## Mus musculus ER membrane protein complex subunit 10 (Emc10) [Q3TAS6]

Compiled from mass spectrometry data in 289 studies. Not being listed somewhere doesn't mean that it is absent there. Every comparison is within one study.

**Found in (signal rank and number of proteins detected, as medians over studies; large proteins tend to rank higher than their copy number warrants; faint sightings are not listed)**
  liver-recruited macrophages [rank 880 of 4600 (1 study)]
  lineage-negative bone marrow cells [rank 890 of 4000 (1 study)]
  J774A.1 cells [rank 1600 of 5900 (1 study)]
  pancreatic cancer organoids [rank 1600 of 5100 (1 study)]
  RAW264.7 cells [rank 1600 of 5100 (4 studies, 1200 to 3700)]
  gastric epithelial cells [rank 1500 of 4400 (1 study)]
  cortical GFP-negative cells [rank 1600 of 4700 (1 study)]
  brain endothelial cells [rank 1600 of 4300 (5 studies, 1200 to 3600)]
  hematopoietic progenitor cells [rank 2100 of 6600 (1 study)]
  spinal cord stem cell cultures [rank 1800 of 4900 (1 study)]
  BMA3.1A7 cells [rank 1900 of 5500 (1 study)]
  skeletal muscle fibers [rank 1100 of 1800 (1 study)]
  Purkinje cells [rank 1400 of 2600 (1 study)]
  jejunum [rank 2300 of 7600 (2 studies, 940 to 3700)]
  pancreas [rank 2300 of 7400 (2 studies, 2200 to 2400)]
  kidney tubules [rank 2100 of 6100 (2 studies, 1400 to 2800)]
  Hepa 1-6 cells [rank 2100 of 6100 (2 studies, 740 to 3500)]
  colon epithelial cells [rank 2100 of 5800 (4 studies, 1900 to 3900)]
  small intestine [rank 2300 of 6900 (1 study)]
  NSC-34 cells [rank 2200 of 6300 (1 study)]
  glomerulus [rank 2300 of 6300 (3 studies, 1900 to 2700)]
  hepatocytes [rank 2100 of 5300 (2 studies, 1800 to 2300)]
  cardiomyocytes [rank 2200 of 5800 (2 studies, 2100 to 2300)]
  gonadal white adipocytes [rank 2500 of 7600 (1 study)]
  dorsal root ganglion [rank 2800 of 8800 (2 studies, 2400 to 3200)]
  brown adipose tissue [rank 2200 of 5300 (6 studies, 1700 to 2900)]
  cerebrospinal fluid [rank 1400 of 1900 (1 study)]
  intestinal epithelial cells [rank 2600 of 7300 (1 study)]
  colon epithelium (Mus musculus with Citrobacter rodentium) [rank 2400 of 6300 (1 study)]
  colon [rank 2800 of 8200 (4 studies, 2600 to 4800)]
  B16-F10 cells [rank 2700 of 7400 (1 study)]
  intestine [rank 2500 of 6000 (4 studies, 1500 to 2900)]
  γδT17 cells [rank 2500 of 6100 (1 study)]
  primary hepatocytes [rank 2200 of 4900 (2 studies, 1200 to 3200)]
  peritoneal macrophages [rank 2600 of 6800 (1 study)]
  spinal cord neural stem cells [rank 2400 of 5400 (1 study)]
  BV-2 cells [rank 2700 of 7100 (2 studies, 2500 to 3000)]
  IMG microglial cells [rank 2900 of 7700 (2 studies, 2600 to 3200)]
  Hoxb8-FL cells [rank 1700 of 2600 (1 study)]
  immortalized bone marrow-derived macrophages [rank 2600 of 6300 (1 study)]
  kidney glomerulus [rank 3100 of 8800 (1 study)]
  ovary [rank 3000 of 7900 (1 study)]
  small intestine epithelium [rank 2400 of 4900 (1 study)]
  embryonic fibroblasts [rank 2700 of 6400 (13 studies, middle half 2100 to 3500)]
  pancreatic cancer cells [rank 2900 of 7100 (1 study)]
  astrocytes [rank 2900 of 6800 (2 studies, 2400 to 3400)]
  embryonic cerebral cortex [rank 2700 of 6200 (2 studies, 2700 to 2800)]
  primary myoblasts [rank 2200 of 4100 (1 study)]
  pericytes [rank 2500 of 5000 (1 study)]
  cortical astrocytes [rank 2900 of 6500 (1 study)]
  retina [rank 2600 of 5400 (4 studies, 2400 to 3800)]
  Neuro-2a cells [rank 3000 of 6900 (3 studies, 2200 to 3600)]
  visceral adipose tissue [rank 3400 of 8700 (1 study)]
  cancer-associated fibroblasts [rank 2700 of 5500 (1 study)]
  liver [rank 2700 of 5400 (52 studies, middle half 2100 to 3100)]
  Paneth cells (Mus musculus with Salmonella enterica) [rank 2500 of 4600 (1 study)]
  primary neurons [rank 3500 of 9200 (1 study)]
  subcutaneous white adipose tissue [rank 3000 of 6900 (2 studies, 2900 to 3200)]
  neural stem cells [rank 3000 of 6500 (2 studies, 2300 to 3600)]
  podocytes [rank 3200 of 7400 (1 study)]
  heart [rank 2600 of 4900 (11 studies, middle half 2300 to 3000)]
  mIMCD3 cells [rank 2700 of 5400 (1 study)]
  soleus muscle [rank 2600 of 4900 (2 studies, 2100 to 3100)]
  blood basophils [rank 2300 of 3700 (1 study)]
  round spermatids [rank 2800 of 5200 (1 study)]
  skeletal muscle [rank 2600 of 4600 (5 studies, 1900 to 3000)]
  pancreatic islets [rank 3500 of 8400 (3 studies, 3400 to 5200)]
  right ventricle [rank 2700 of 4900 (1 study)]
  stomach [rank 3400 of 8000 (2 studies, 3400 to 3500)]
  NCU10K cells [rank 2300 of 3600 (1 study)]
  NIH-3T3 cells [rank 2900 of 5500 (2 studies, 2800 to 2900)]
  forebrain excitatory neurons [rank 2600 of 4700 (1 study)]
  lung [rank 3600 of 8800 (4 studies, 3400 to 5200)]
  kidney [rank 3300 of 7400 (7 studies, 2900 to 4500)]
  left ventricle [rank 2700 of 4800 (3 studies, 1500 to 2900)]
  splenic red pulp macrophages [rank 3200 of 6400 (1 study)]
  microglia [rank 3200 of 6700 (6 studies, 2500 to 4100)]
  cerebral cortex [rank 3300 of 7000 (5 studies, 2500 to 5400)]
  Y1 cells [rank 2300 of 3400 (1 study)]
  fibroblasts [rank 3600 of 7900 (1 study)]
  gastrocnemius muscle [rank 2800 of 4700 (2 studies, 2400 to 3100)]
  heart left ventricle [rank 2900 of 5000 (1 study)]
  mast cells [rank 3300 of 6600 (1 study)]
  epididymal white adipose tissue [rank 3300 of 6700 (2 studies, 2600 to 4100)]
  Paneth cells [rank 2700 of 4600 (1 study)]
  subcutaneous adipose tissue [rank 3800 of 8700 (1 study)]
  N9 microglia [rank 3300 of 6300 (1 study)]
  cortical neurons [rank 3300 of 6500 (4 studies, 1900 to 3600)]
  striatum [rank 3700 of 7800 (3 studies, 3300 to 4200)]
  KP-1 cells [rank 2500 of 3600 (1 study)]
  thoracic aorta [rank 3700 of 7900 (1 study)]
  GT1-7 cells [rank 2700 of 4200 (1 study)]
  bone marrow-derived macrophages [rank 3300 of 6300 (6 studies, 1600 to 3800)]
  brain [rank 3500 of 6900 (13 studies, middle half 2800 to 4100)]
  diaphragm [rank 3300 of 6100 (1 study)]
  prefrontal cortex [rank 3200 of 5600 (2 studies, 3000 to 3300)]
  C2C12 myotubes [rank 3100 of 5400 (2 studies, 2600 to 3600)]
  blood progenitor cells [rank 3900 of 8300 (1 study)]
  cerebellum [rank 3400 of 6500 (4 studies, 2300 to 4000)]
  alveolar macrophages [rank 2700 of 4000 (1 study)]
  spleen [rank 3900 of 8300 (5 studies, 3300 to 5900)]
  cortical cultures [rank 2800 of 4200 (1 study)]
  embryo head [rank 3800 of 7400 (1 study)]
  skin fibroblasts [rank 3300 of 5400 (1 study)]
  ileum [rank 3500 of 6100 (1 study)]
  corpus callosum [rank 3000 of 4500 (1 study)]
  cytotoxic T cells [rank 3700 of 6800 (3 studies, 2900 to 4100)]
  MH22a cells [rank 3600 of 6300 (1 study)]
  proximal colon [rank 3600 of 5900 (1 study)]
  distal colon [rank 3600 of 6000 (1 study)]
  aorta [rank 3200 of 4800 (1 study)]
  CD8+ T cells [rank 3800 of 6800 (7 studies, 2100 to 5300)]
  embryonic stem cells [rank 3400 of 5300 (6 studies, 1700 to 5000)]
  testis [rank 4600 of 9500 (2 studies, 2700 to 6500)]
  Th17 cells [rank 3700 of 6000 (1 study)]
  cultured microglia [rank 4000 of 7000 (1 study)]
  sciatic nerve [rank 3700 of 5800 (2 studies, 2900 to 4400)]
  thalamus [rank 4500 of 8800 (1 study)]
  spermatocytes [rank 4100 of 7000 (1 study)]
  adipose tissue [rank 4000 of 6500 (1 study)]
  T cells [rank 4100 of 6800 (2 studies, 3400 to 4800)]
  spinal cord macrophages [rank 4600 of 8400 (1 study)]
  AML cells [rank 3700 of 5600 (1 study)]
  hippocampus [rank 4100 of 6300 (12 studies, middle half 3100 to 4300)]
  lung fibroblasts [rank 4300 of 7100 (1 study)]
  C2C12 cells [rank 4300 of 7200 (1 study)]
  paw skin [rank 4300 of 6900 (2 studies, 3900 to 4700)]
  forebrain [rank 4500 of 7600 (1 study)]
  Ba/F3 cells [rank 3900 of 5700 (1 study)]
  CD4+ T cells [rank 4400 of 7100 (6 studies, 3300 to 4800)]
  muscle stem cells [rank 4300 of 6900 (1 study)]
  hippocampal neurons [rank 4500 of 7300 (2 studies, 3800 to 5200)]
  lymph node T cells [rank 4400 of 7000 (1 study)]
  glomeruli [rank 5200 of 9700 (1 study)]
  spermatogonia [rank 4800 of 7300 (1 study)]
  MIN6 cells [rank 5200 of 8300 (1 study)]
  activated B cells [rank 5100 of 7800 (2 studies, 4400 to 5800)]
  posterior presomitic mesoderm [rank 5000 of 7400 (1 study)]

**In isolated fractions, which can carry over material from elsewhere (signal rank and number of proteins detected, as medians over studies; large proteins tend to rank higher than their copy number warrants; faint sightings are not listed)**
  B16-F10 cells, protein aggregates [rank 150 of 1400 (1 study)]
  brain microvessels, microvascular fragments [rank 2000 of 9100 (1 study)]
  mesothelial cells, membranes [rank 1700 of 6000 (1 study)]
  bone marrow, membranes [rank 2500 of 8500 (1 study)]

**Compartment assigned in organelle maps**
  endoplasmic reticulum and golgi apparatus [E14TG2a cells]

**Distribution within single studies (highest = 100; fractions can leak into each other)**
  dorsal root ganglion 100, dorsal spinal cord 64, paw skin 44, sciatic nerve 18
  fractions of neural stem cells: nucleus 100, whole 81, cytosol 28
  fractions of 4T1 cells: motile vesicles 100, blebbisomes 35, 2800 g pellet 33, large extracellular vesicles 9

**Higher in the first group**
  primary B cells from mouse lymph nodes, activated in culture | LPS + IL-4 stimulation vs naive | 2.2-fold (n=3)
  cytoplasmic fraction of bone marrow cells from INR leukemic mice co-cultured with bone marrow endothelial cells | Compound 27 Elovl1 inhibitor (5 days) vs vehicle | 1.9-fold (n=3)
  primary CD4+ T cells from mice transduced with an empty vector | CD3/CD28 activation for 24 h vs non-stimulated, empty vector | 1.7-fold (n=4)
  primary CD4+ T cells from mice transduced with an empty vector | CD3/CD28 activation for 48 h vs non-stimulated, empty vector | 1.9-fold (n=4)
  mouse embryonic fibroblasts and early iPSC colonies during reprogramming with Yamanaka factors | CYLD-deficient vs wild-type, day 3 of reprogramming | 1.7-fold (n=3)
  mouse embryonic fibroblasts and early iPSC colonies during reprogramming with Yamanaka factors | CYLD-deficient vs wild-type, day 4 of reprogramming | 1.7-fold (n=3)
  cultured primary mouse mast cells | IgE, IL-4 and IL-33 vs untreated | 1.5-fold (n=4)
  subcutaneous white adipose tissue of male C57BL/6J mice | cold (5 °C) vs thermoneutral (30 °C), 3 weeks | 1.7-fold (n=5)

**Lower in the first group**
  interscapular brown adipose tissue of mice | high-fat diet vs normal chow diet | 1.3-fold (n=4)
  brown adipose tissue of mice | Emc3 knockout vs floxed control | 5.2-fold (n=3)
  kidney of adult male C57Bl6 mice | 30% caloric restriction vs ad libitum feeding, both with vehicle | quantified only in ad libitum (n=5)
  mouse kidney medullary (KM) cells | ethanol vs untreated, in Bbs4 knockout cells | quantified only in Bbs4 KO untreated (n=3)
  mouse MH22a hepatoma cells | tirapazamine-resistant subline (kept in 5 µM tirapazamine) vs parental line | 1.4-fold (n=3)
  right ventricle of mice | Pkp2 conditional knockout vs control | 1.6-fold (n=5)

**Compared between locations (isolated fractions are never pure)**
  extracellular vesicles from mouse 4T1 breast cancer cells | MoVes vs small EVs | quantified only in MoVes (n=3)
  extracellular vesicles from mouse 4T1 breast cancer cells | MoVes vs large EVs | 8.3-fold higher (n=3)
  Mus musculus | isolated brain endothelial cells vs full brain tissue | 2.1-fold higher (n=4)
  Mus musculus | GFP-positive interneurons vs GFP-negative cells, both sham | 2.2-fold higher (n=6)
  Mus musculus | dorsal spinal cord vs dorsal root ganglia | 1.5-fold lower (n=6)
  Mus musculus | liver vs brain | 1.4-fold higher (n=2)
  Mus musculus nuclear extract | lung vs liver, ZT7 | 1.8-fold lower (n=3)
  mouse neural stem cells | nucleus vs cytosol | 3.2-fold higher (n=4)